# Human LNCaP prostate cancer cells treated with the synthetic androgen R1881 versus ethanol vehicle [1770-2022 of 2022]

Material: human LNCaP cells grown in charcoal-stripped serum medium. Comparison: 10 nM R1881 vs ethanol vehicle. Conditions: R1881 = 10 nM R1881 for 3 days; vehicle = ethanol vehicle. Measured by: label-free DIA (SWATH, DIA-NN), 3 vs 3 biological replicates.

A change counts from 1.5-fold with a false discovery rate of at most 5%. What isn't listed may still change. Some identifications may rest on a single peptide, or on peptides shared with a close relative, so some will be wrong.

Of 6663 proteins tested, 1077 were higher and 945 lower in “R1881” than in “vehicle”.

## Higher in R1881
{"symbol": "RETSAT", "protein": "All-trans-retinol 13,14-reductase", "factor": "1.6x"}
{"symbol": "CKAP4", "protein": "Cytoskeleton-associated protein 4", "factor": "1.6x"}
{"symbol": "SEC16A", "protein": "Protein transport protein Sec16A", "factor": "1.6x"}
{"symbol": "SLC26A2", "protein": "Sulfate transporter", "factor": "1.6x"}
{"symbol": "MAPK3", "protein": "Mitogen-activated protein kinase 3", "factor": "1.6x"}
{"symbol": "SFXN5", "protein": "Sideroflexin-5", "factor": "1.6x"}
{"symbol": "MYDGF", "protein": "Myeloid-derived growth factor", "factor": "1.6x"}
{"symbol": "DHRS3", "protein": "Short-chain dehydrogenase/reductase 3", "factor": "1.6x"}
{"symbol": "CKMT1A", "protein": "Creatine kinase U-type, mitochondrial", "factor": "1.6x"}
{"symbol": "GORASP1", "protein": "Golgi reassembly-stacking protein 1", "factor": "1.6x"}
{"symbol": "APOL2", "protein": "Apolipoprotein L2", "factor": "1.6x"}
{"symbol": "ICA1", "protein": "Islet cell autoantigen 1", "factor": "1.6x"}
{"symbol": "FLNA", "protein": "Filamin-A", "factor": "1.6x"}
{"symbol": "SHKBP1", "protein": "SH3KBP1-binding protein 1", "factor": "1.6x"}
{"symbol": "MINPP1", "protein": "Multiple inositol polyphosphate phosphatase 1", "factor": "1.6x"}
{"symbol": "PLIN3", "protein": "Perilipin-3", "factor": "1.6x"}
{"symbol": "CDIPT", "protein": "CDP-diacylglycerol--inositol 3-phosphatidyltransferase", "factor": "1.6x"}
{"symbol": "CLINT1", "protein": "Clathrin interactor 1", "factor": "1.6x"}
{"symbol": "CAPN1", "protein": "Calpain-1 catalytic subunit", "factor": "1.6x"}
{"symbol": "MAGEC1", "protein": "Melanoma-associated antigen C1", "factor": "1.6x"}
{"symbol": "AK4", "protein": "Adenylate kinase 4, mitochondrial", "factor": "1.6x"}
{"symbol": "CDC42", "protein": "Cell division control protein 42 homolog", "factor": "1.6x"}
{"symbol": "SULT1A1", "protein": "Sulfotransferase 1A1", "factor": "1.6x"}
{"symbol": "RABL3", "protein": "Rab-like protein 3", "factor": "1.6x"}
{"symbol": "TMEM167B", "protein": "Protein kish-B", "factor": "1.6x"}
{"symbol": "BCAP31", "protein": "B-cell receptor-associated protein 31", "factor": "1.6x"}
{"symbol": "GNPNAT1", "protein": "Glucosamine 6-phosphate N-acetyltransferase", "factor": "1.6x"}
{"symbol": "NPLOC4", "protein": "Nuclear protein localization protein 4 homolog", "factor": "1.6x"}
{"symbol": "ERP44", "protein": "Endoplasmic reticulum resident protein 44", "factor": "1.6x"}
{"symbol": "SBF2", "protein": "Myotubularin-related protein 13", "factor": "1.6x"}
{"symbol": "BNIP3L", "protein": "BCL2/adenovirus E1B 19 kDa protein-interacting protein 3-like", "factor": "1.6x"}
{"symbol": "PPM1B", "protein": "Protein phosphatase 1B", "factor": "1.6x"}
{"symbol": "CHD6", "protein": "Chromodomain-helicase-DNA-binding protein 6", "factor": "1.6x"}
{"symbol": "UBE2H", "protein": "Ubiquitin-conjugating enzyme E2 H", "factor": "1.6x"}
{"symbol": "COG3", "protein": "Conserved oligomeric Golgi complex subunit 3", "factor": "1.6x"}
{"symbol": "ITSN2", "protein": "Intersectin-2", "factor": "1.6x"}
{"symbol": "WDR41", "protein": "WD repeat-containing protein 41", "factor": "1.6x"}
{"symbol": "MYL12B/MYL12A", "protein": "Myosin regulatory light chain 12B", "factor": "1.6x"}
{"symbol": "AKT2", "protein": "RAC-beta serine/threonine-protein kinase", "factor": "1.6x"}
{"symbol": "CAST", "protein": "Calpastatin", "factor": "1.6x"}
{"symbol": "TRIM33", "protein": "E3 ubiquitin-protein ligase TRIM33", "factor": "1.6x"}
{"symbol": "ACTG1", "protein": "Actin, cytoplasmic 2", "factor": "1.6x"}
{"symbol": "PYM1", "protein": "Partner of Y14 and mago", "factor": "1.6x"}
{"symbol": "B3GAT3", "protein": "Galactosylgalactosylxylosylprotein 3-beta-glucuronosyltransferase 3", "factor": "1.6x"}
{"symbol": "ALDOA", "protein": "Fructose-bisphosphate aldolase A", "factor": "1.6x"}
{"symbol": "CCDC9", "protein": "Coiled-coil domain-containing protein 9", "factor": "1.6x"}
{"symbol": "VAPA", "protein": "Vesicle-associated membrane protein-associated protein A", "factor": "1.6x"}
{"symbol": "COG6", "protein": "Conserved oligomeric Golgi complex subunit 6", "factor": "1.6x"}
{"symbol": "TBL2", "protein": "Transducin beta-like protein 2", "factor": "1.6x"}
{"symbol": "R3HDM2", "protein": "R3H domain-containing protein 2", "factor": "1.6x"}
{"symbol": "PTTG1IP", "protein": "Pituitary tumor-transforming gene 1 protein-interacting protein", "factor": "1.6x"}
{"symbol": "YPEL5", "protein": "Protein yippee-like 5", "factor": "1.6x"}
{"symbol": "HLA-C", "protein": "HLA class I histocompatibility antigen, C alpha chain", "factor": "1.6x"}
{"symbol": "APH1B", "protein": "Gamma-secretase subunit APH-1B", "factor": "1.6x"}
{"symbol": "CCDC9B", "protein": "Coiled-coil domain-containing protein 9B", "factor": "1.6x"}
{"symbol": "MEGF9", "protein": "Multiple epidermal growth factor-like domains protein 9", "factor": "1.6x"}
{"symbol": "AP1G1", "protein": "AP-1 complex subunit gamma-1", "factor": "1.6x"}
{"symbol": "GBF1", "protein": "Golgi-specific brefeldin A-resistance guanine nucleotide exchange factor 1", "factor": "1.6x"}
{"symbol": "ACTN4", "protein": "Alpha-actinin-4", "factor": "1.6x"}
{"symbol": "PGM1", "protein": "Phosphoglucomutase-1", "factor": "1.6x"}
{"symbol": "LACTB", "protein": "Serine beta-lactamase-like protein LACTB, mitochondrial", "factor": "1.6x"}
{"symbol": "COG2", "protein": "Conserved oligomeric Golgi complex subunit 2", "factor": "1.6x"}
{"symbol": "FUCA2", "protein": "Plasma alpha-L-fucosidase", "factor": "1.6x"}
{"symbol": "CYTH1", "protein": "Cytohesin-1", "factor": "1.6x"}
{"symbol": "YIPF3", "protein": "Protein YIPF3", "factor": "1.6x"}
{"symbol": "ZFAND6", "protein": "AN1-type zinc finger protein 6", "factor": "1.6x"}
{"symbol": "PLA2G12A", "protein": "Group XIIA secretory phospholipase A2", "factor": "1.6x"}
{"symbol": "ENTPD2", "protein": "Ectonucleoside triphosphate diphosphohydrolase 2", "factor": "1.6x"}
{"symbol": "ENDOD1", "protein": "Endonuclease domain-containing 1 protein", "factor": "1.6x"}
{"symbol": "CLTCL1", "protein": "Clathrin heavy chain 2", "factor": "1.6x"}
{"symbol": "PTP4A2", "protein": "Protein tyrosine phosphatase type IVA 2", "factor": "1.6x"}
{"symbol": "COG7", "protein": "Conserved oligomeric Golgi complex subunit 7", "factor": "1.6x"}
{"symbol": "TXNDC17", "protein": "Thioredoxin domain-containing protein 17", "factor": "1.6x"}
{"symbol": "SELENOI", "protein": "Ethanolaminephosphotransferase 1", "factor": "1.6x"}
{"symbol": "AP1B1", "protein": "AP-1 complex subunit beta-1", "factor": "1.6x"}
{"symbol": "NAPA", "protein": "Alpha-soluble NSF attachment protein", "factor": "1.6x"}
{"symbol": "MAN1A2", "protein": "Mannosyl-oligosaccharide 1,2-alpha-mannosidase IB", "factor": "1.6x"}
{"symbol": "TXNDC11", "protein": "Thioredoxin domain-containing protein 11", "factor": "1.6x"}
{"symbol": "MACO1", "protein": "Macoilin", "factor": "1.6x"}
{"symbol": "CDS1", "protein": "Phosphatidate cytidylyltransferase 1", "factor": "1.6x"}
{"symbol": "ALDH9A1", "protein": "4-trimethylaminobutyraldehyde dehydrogenase", "factor": "1.6x"}
{"symbol": "PRR15L", "protein": "Proline-rich protein 15-like protein", "factor": "1.6x"}
{"symbol": "MYO1E", "protein": "Unconventional myosin-Ie", "factor": "1.6x"}
{"symbol": "IRF6", "protein": "Interferon regulatory factor 6", "factor": "1.6x"}
{"symbol": "TSC22D4", "protein": "TSC22 domain family protein 4", "factor": "1.6x"}
{"symbol": "TM9SF2", "protein": "Transmembrane 9 superfamily member 2", "factor": "1.6x"}
{"symbol": "SUMF2", "protein": "Inactive C-alpha-formylglycine-generating enzyme 2", "factor": "1.6x"}
{"symbol": "ATP6V1E1", "protein": "V-type proton ATPase subunit E 1", "factor": "1.6x"}
{"symbol": "DHRS7B", "protein": "Dehydrogenase/reductase SDR family member 7B", "factor": "1.6x"}
{"symbol": "SPATS2L", "protein": "SPATS2-like protein", "factor": "1.6x"}
{"symbol": "BIN3", "protein": "Bridging integrator 3", "factor": "1.6x"}
{"symbol": "MYH14", "protein": "Myosin-14", "factor": "1.6x"}
{"symbol": "ASMTL", "protein": "Probable bifunctional dTTP/UTP pyrophosphatase/methyltransferase protein", "factor": "1.6x"}
{"symbol": "MAN2A1", "protein": "Alpha-mannosidase 2", "factor": "1.6x"}
{"symbol": "ZDHHC21", "protein": "Palmitoyltransferase ZDHHC21", "factor": "1.6x"}
{"symbol": "KDELR1", "protein": "ER lumen protein-retaining receptor 1", "factor": "1.6x"}
{"symbol": "PTER", "protein": "N-acetyltaurine hydrolase", "factor": "1.6x"}
{"symbol": "VCP", "protein": "Transitional endoplasmic reticulum ATPase", "factor": "1.6x"}
{"symbol": "VPS41", "protein": "Vacuolar protein sorting-associated protein 41 homolog", "factor": "1.6x"}
{"symbol": "MOGS", "protein": "Mannosyl-oligosaccharide glucosidase", "factor": "1.6x"}
{"symbol": "ENPP4", "protein": "Bis(5'-adenosyl)-triphosphatase ENPP4", "factor": "1.6x"}
{"symbol": "TBC1D17", "protein": "TBC1 domain family member 17", "factor": "1.6x"}
{"symbol": "RGP1", "protein": "RAB6A-GEF complex partner protein 2", "factor": "1.6x"}
{"symbol": "HNRNPH2", "protein": "Heterogeneous nuclear ribonucleoprotein H2", "factor": "1.6x"}
{"symbol": "UGDH", "protein": "UDP-glucose 6-dehydrogenase", "factor": "1.6x"}
{"symbol": "SEC13", "protein": "Protein SEC13 homolog", "factor": "1.6x"}
{"symbol": "BET1L", "protein": "BET1-like protein", "factor": "1.6x"}
{"symbol": "HDAC11", "protein": "Histone deacetylase 11", "factor": "1.6x"}
{"symbol": "ACADSB", "protein": "Short/branched chain specific acyl-CoA dehydrogenase, mitochondrial", "factor": "1.6x"}
{"symbol": "DUSP3", "protein": "Dual specificity protein phosphatase 3", "factor": "1.5x"}
{"symbol": "ARF6", "protein": "ADP-ribosylation factor 6", "factor": "1.5x"}
{"symbol": "FRYL", "protein": "Protein furry homolog-like", "factor": "1.5x"}
{"symbol": "TSPYL1", "protein": "Testis-specific Y-encoded-like protein 1", "factor": "1.5x"}
{"symbol": "SLC38A10", "protein": "Solute carrier family 38 member 10", "factor": "1.5x"}
{"symbol": "TMEM161B", "protein": "Transmembrane protein 161B", "factor": "1.5x"}
{"symbol": "ANKMY2", "protein": "Ankyrin repeat and MYND domain-containing protein 2", "factor": "1.5x"}
{"symbol": "RAB11A", "protein": "Ras-related protein Rab-11A", "factor": "1.5x"}
{"symbol": "NUCB2", "protein": "Nucleobindin-2", "factor": "1.5x"}
{"symbol": "DIP2A", "protein": "Disco-interacting protein 2 homolog A", "factor": "1.5x"}
{"symbol": "TBC1D30", "protein": "TBC1 domain family member 30", "factor": "1.5x"}
{"symbol": "TRIM16", "protein": "Tripartite motif-containing protein 16", "factor": "1.5x"}
{"symbol": "ODR4", "protein": "Protein odr-4 homolog", "factor": "1.5x"}
{"symbol": "CKM", "protein": "Creatine kinase M-type", "factor": "1.5x"}
{"symbol": "CC2D1B", "protein": "Coiled-coil and C2 domain-containing protein 1B", "factor": "1.5x"}
{"symbol": "SPDEF", "protein": "SAM pointed domain-containing Ets transcription factor", "factor": "1.5x"}
{"symbol": "NKX3-1", "protein": "Homeobox protein Nkx-3.1", "factor": "1.5x"}
{"symbol": "HSPA5", "protein": "Endoplasmic reticulum chaperone BiP", "factor": "1.5x"}
{"symbol": "LRRFIP1", "protein": "Leucine-rich repeat flightless-interacting protein 1", "factor": "1.5x"}
{"symbol": "CDS2", "protein": "Phosphatidate cytidylyltransferase 2", "factor": "1.5x"}
{"symbol": "PCMTD1", "protein": "Protein-L-isoaspartate O-methyltransferase domain-containing protein 1", "factor": "1.5x"}
{"symbol": "GOLGA3", "protein": "Golgin subfamily A member 3", "factor": "1.5x"}
{"symbol": "PDIA3", "protein": "Protein disulfide-isomerase A3", "factor": "1.5x"}
{"symbol": "ILK", "protein": "Scaffold protein ILK", "factor": "1.5x"}
{"symbol": "TAX1BP3", "protein": "Tax1-binding protein 3", "factor": "1.5x"}
{"symbol": "UNC13B", "protein": "Protein unc-13 homolog B", "factor": "1.5x"}
{"symbol": "TNKS1BP1", "protein": "182 kDa tankyrase-1-binding protein", "factor": "1.5x"}
{"symbol": "COPB1", "protein": "Coatomer subunit beta", "factor": "1.5x"}
{"symbol": "CLPTM1L", "protein": "Lipid scramblase CLPTM1L", "factor": "1.5x"}
{"symbol": "FAM174A", "protein": "Membrane protein FAM174A", "factor": "1.5x"}
{"symbol": "MYL1/MYL3", "protein": "Myosin light chain 1/3, skeletal muscle isoform", "factor": "1.5x"}
{"symbol": "NAGLU", "protein": "Alpha-N-acetylglucosaminidase", "factor": "1.5x"}
{"symbol": "ACBD3", "protein": "Golgi resident protein GCP60", "factor": "1.5x"}
{"symbol": "AKAP10", "protein": "A-kinase anchor protein 10, mitochondrial", "factor": "1.5x"}
{"symbol": "WDR44", "protein": "WD repeat-containing protein 44", "factor": "1.5x"}
{"symbol": "LITAF", "protein": "Lipopolysaccharide-induced tumor necrosis factor-alpha factor", "factor": "1.5x"}
{"symbol": "RAB3A", "protein": "Ras-related protein Rab-3A", "factor": "1.5x"}
{"symbol": "YIF1B", "protein": "Protein YIF1B", "factor": "1.5x"}
{"symbol": "GCC1", "protein": "GRIP and coiled-coil domain-containing protein 1", "factor": "1.5x"}
{"symbol": "BAD", "protein": "Bcl2-associated agonist of cell death", "factor": "1.5x"}
{"symbol": "ACACA", "protein": "Acetyl-CoA carboxylase 1", "factor": "1.5x"}
{"symbol": "ATG13", "protein": "Autophagy-related protein 13", "factor": "1.5x"}
{"symbol": "ACOT8", "protein": "Acyl-coenzyme A thioesterase 8", "factor": "1.5x"}
{"symbol": "ATP6AP2", "protein": "Renin receptor", "factor": "1.5x"}
{"symbol": "C19orf12", "protein": "Protein C19orf12", "factor": "1.5x"}
{"symbol": "CYB5R1", "protein": "NADH-cytochrome b5 reductase 1", "factor": "1.5x"}
{"symbol": "BRAF", "protein": "Serine/threonine-protein kinase B-raf", "factor": "1.5x"}
{"symbol": "ETFRF1", "protein": "Electron transfer flavoprotein regulatory factor 1", "factor": "1.5x"}
{"symbol": "DHRS13", "protein": "Dehydrogenase/reductase SDR family member 13", "factor": "1.5x"}
{"symbol": "RAB11FIP1", "protein": "Rab11 family-interacting protein 1", "factor": "1.5x"}
{"symbol": "SNX30", "protein": "Sorting nexin-30", "factor": "1.5x"}
{"symbol": "FNDC3B", "protein": "Fibronectin type III domain-containing protein 3B", "factor": "1.5x"}
{"symbol": "SEC62", "protein": "Translocation protein SEC62", "factor": "1.5x"}
{"symbol": "SLC38A7", "protein": "Sodium-coupled neutral amino acid transporter 7", "factor": "1.5x"}
{"symbol": "ALG13", "protein": "UDP-N-acetylglucosamine transferase subunit ALG13", "factor": "1.5x"}
{"symbol": "PCCB", "protein": "Propionyl-CoA carboxylase beta chain, mitochondrial", "factor": "1.5x"}
{"symbol": "GLG1", "protein": "Golgi apparatus protein 1", "factor": "1.5x"}
{"symbol": "NMRK1", "protein": "Nicotinamide riboside kinase 1", "factor": "1.5x"}
{"symbol": "TMEM167A", "protein": "Protein kish-A", "factor": "1.5x"}
{"symbol": "SCARB2", "protein": "Lysosome membrane protein 2", "factor": "1.5x"}
{"symbol": "SDSL", "protein": "Serine dehydratase-like", "factor": "1.5x"}
{"symbol": "STRN", "protein": "Striatin", "factor": "1.5x"}
{"symbol": "ATP6V1D", "protein": "V-type proton ATPase subunit D", "factor": "1.5x"}
{"symbol": "LONP2", "protein": "Lon protease homolog 2, peroxisomal", "factor": "1.5x"}
{"symbol": "SH3BGRL3", "protein": "SH3 domain-binding glutamic acid-rich-like protein 3", "factor": "1.5x"}
{"symbol": "NT5C2", "protein": "Cytosolic purine 5'-nucleotidase", "factor": "1.5x"}
{"symbol": "PCCA", "protein": "Propionyl-CoA carboxylase alpha chain, mitochondrial", "factor": "1.5x"}
{"symbol": "ATP6V1B2", "protein": "V-type proton ATPase subunit B, brain isoform", "factor": "1.5x"}
{"symbol": "NME3", "protein": "Nucleoside diphosphate kinase 3", "factor": "1.5x"}
{"symbol": "TRPM4", "protein": "Transient receptor potential cation channel subfamily M member 4", "factor": "1.5x"}
{"symbol": "MAVS", "protein": "Mitochondrial antiviral-signaling protein", "factor": "1.5x"}
{"symbol": "NAGA", "protein": "Alpha-N-acetylgalactosaminidase", "factor": "1.5x"}
{"symbol": "NAPRT", "protein": "Nicotinate phosphoribosyltransferase", "factor": "1.5x"}
{"symbol": "ARF1", "protein": "ADP-ribosylation factor 1", "factor": "1.5x"}
{"symbol": "TMED7", "protein": "Transmembrane emp24 domain-containing protein 7", "factor": "1.5x"}
{"symbol": "HPN", "protein": "Serine protease hepsin", "factor": "1.5x"}
{"symbol": "MICALL1", "protein": "MICAL-like protein 1", "factor": "1.5x"}
{"symbol": "KCMF1", "protein": "E3 ubiquitin-protein ligase KCMF1", "factor": "1.5x"}
{"symbol": "ATG2A", "protein": "Autophagy-related protein 2 homolog A", "factor": "1.5x"}
{"symbol": "CTH", "protein": "Cystathionine gamma-lyase", "factor": "1.5x"}
{"symbol": "ATXN2", "protein": "Ataxin-2", "factor": "1.5x"}
{"symbol": "RAP1A", "protein": "Ras-related protein Rap-1A", "factor": "1.5x"}
{"symbol": "OMA1", "protein": "Metalloendopeptidase OMA1, mitochondrial", "factor": "1.5x"}
{"symbol": "DCAF11", "protein": "DDB1- and CUL4-associated factor 11", "factor": "1.5x"}
{"symbol": "TRIM56", "protein": "E3 ubiquitin-protein ligase TRIM56", "factor": "1.5x"}
{"symbol": "ENO2", "protein": "Gamma-enolase", "factor": "1.5x"}
{"symbol": "DNAJC5", "protein": "DnaJ homolog subfamily C member 5", "factor": "1.5x"}
{"symbol": "NCKAP1", "protein": "Nck-associated protein 1", "factor": "1.5x"}
{"symbol": "ZDHHC17", "protein": "Palmitoyltransferase ZDHHC17", "factor": "1.5x"}
{"symbol": "SECISBP2L", "protein": "Selenocysteine insertion sequence-binding protein 2-like", "factor": "1.5x"}
{"symbol": "HDAC6", "protein": "Protein deacetylase HDAC6", "factor": "1.5x"}
{"symbol": "RAB14", "protein": "Ras-related protein Rab-14", "factor": "1.5x"}
{"symbol": "SLC27A1", "protein": "Long-chain fatty acid transport protein 1", "factor": "1.5x"}
{"symbol": "HSP90B2P", "protein": "Putative endoplasmin-like protein", "factor": "1.5x"}
{"symbol": "OPLAH", "protein": "5-oxoprolinase", "factor": "1.5x"}
{"symbol": "ARHGAP6", "protein": "Rho GTPase-activating protein 6", "factor": "1.5x"}
{"symbol": "LPGAT1", "protein": "Acyl-CoA:lysophosphatidylglycerol acyltransferase 1", "factor": "1.5x"}
{"symbol": "LGALSL", "protein": "Galectin-related protein", "factor": "1.5x"}

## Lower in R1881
{"gene": "CUL1", "protein": "Cullin-1", "factor": "1.5x"}
{"gene": "RPRD2", "protein": "Regulation of nuclear pre-mRNA domain-containing protein 2", "factor": "1.5x"}
{"gene": "ERCC3", "protein": "General transcription and DNA repair factor IIH helicase/translocase subunit XPB", "factor": "1.5x"}
{"gene": "GPN1", "protein": "GPN-loop GTPase 1", "factor": "1.5x"}
{"gene": "EMSY", "protein": "BRCA2-interacting transcriptional repressor EMSY", "factor": "1.5x"}
{"gene": "GPATCH1", "protein": "G patch domain-containing protein 1", "factor": "1.5x"}
{"gene": "HMG20B", "protein": "SWI/SNF-related matrix-associated actin-dependent regulator of chromatin subfamily E member 1-related", "factor": "1.5x"}
{"gene": "GART", "protein": "Trifunctional purine biosynthetic protein adenosine-3", "factor": "1.5x"}
{"gene": "CAMK2B", "protein": "Calcium/calmodulin-dependent protein kinase type II subunit beta", "factor": "1.5x"}
{"gene": "GTF2H2", "protein": "General transcription factor IIH subunit 2", "factor": "1.5x"}
{"gene": "DHX37", "protein": "Probable ATP-dependent RNA helicase DHX37", "factor": "1.5x"}
{"gene": "GABPA", "protein": "GA-binding protein alpha chain", "factor": "1.5x"}
{"gene": "STAG2", "protein": "Cohesin subunit SA-2", "factor": "1.5x"}
{"gene": "BOD1L1", "protein": "Biorientation of chromosomes in cell division protein 1-like 1", "factor": "1.5x"}
{"gene": "SLC44A1", "protein": "Choline transporter-like protein 1", "factor": "1.5x"}
{"gene": "WRNIP1", "protein": "ATPase WRNIP1", "factor": "1.5x"}
{"gene": "ATP11C", "protein": "Phospholipid-transporting ATPase IG", "factor": "1.5x"}
{"gene": "PPM1G", "protein": "Protein phosphatase 1G", "factor": "1.5x"}
{"gene": "PFAS", "protein": "Phosphoribosylformylglycinamidine synthase", "factor": "1.5x"}
{"gene": "EPPK1", "protein": "Epiplakin", "factor": "1.5x"}
{"gene": "PCF11", "protein": "Pre-mRNA cleavage complex 2 protein Pcf11", "factor": "1.5x"}
{"gene": "KMT2D", "protein": "Histone-lysine N-methyltransferase 2D", "factor": "1.5x"}
{"gene": "CCDC137", "protein": "Coiled-coil domain-containing protein 137", "factor": "1.5x"}
{"gene": "MBLAC2", "protein": "Acyl-coenzyme A thioesterase MBLAC2", "factor": "1.5x"}
{"gene": "TRMT11", "protein": "tRNA (guanine(10)-N(2))-methyltransferase TRMT11", "factor": "1.5x"}
{"gene": "UTP15", "protein": "U3 small nucleolar RNA-associated protein 15 homolog", "factor": "1.5x"}
{"gene": "COX7A2", "protein": "Cytochrome c oxidase subunit 7A2, mitochondrial", "factor": "1.5x"}
{"gene": "ITPR1", "protein": "Inositol 1,4,5-trisphosphate-gated calcium channel ITPR1", "factor": "1.5x"}
{"gene": "NIFK", "protein": "MKI67 FHA domain-interacting nucleolar phosphoprotein", "factor": "1.5x"}
{"gene": "KRR1", "protein": "KRR1 small subunit processome component homolog", "factor": "1.5x"}
{"gene": "MIF4GD", "protein": "MIF4G domain-containing protein", "factor": "1.5x"}
{"gene": "DUS3L", "protein": "tRNA-dihydrouridine(47) synthase [NAD(P)(+)]-like", "factor": "1.5x"}
{"gene": "BAX", "protein": "Apoptosis regulator BAX", "factor": "1.5x"}
{"gene": "GPATCH4", "protein": "G patch domain-containing protein 4", "factor": "1.5x"}
{"gene": "ASDURF", "protein": "ASNSD1 upstream open reading frame protein", "factor": "1.5x"}
{"gene": "IFITM3", "protein": "Interferon-induced transmembrane protein 3", "factor": "1.5x"}
{"gene": "MTHFD1L", "protein": "Monofunctional C1-tetrahydrofolate synthase, mitochondrial", "factor": "1.5x"}
{"gene": "TTL", "protein": "Tubulin--tyrosine ligase", "factor": "1.5x"}
{"gene": "ZCCHC9", "protein": "Zinc finger CCHC domain-containing protein 9", "factor": "1.5x"}
{"gene": "TRIOBP", "protein": "TRIO and F-actin-binding protein", "factor": "1.5x"}
{"gene": "XPOT", "protein": "Exportin-T", "factor": "1.5x"}
{"gene": "MFSD3", "protein": "Major facilitator superfamily domain-containing protein 3", "factor": "1.5x"}
{"gene": "VPS13A", "protein": "Intermembrane lipid transfer protein VPS13A", "factor": "1.5x"}
{"gene": "GATAD2A", "protein": "Transcriptional repressor p66-alpha", "factor": "1.5x"}
{"gene": "DPH6", "protein": "Diphthine--ammonia ligase", "factor": "1.5x"}
{"gene": "ZMYM2", "protein": "Zinc finger MYM-type protein 2", "factor": "1.5x"}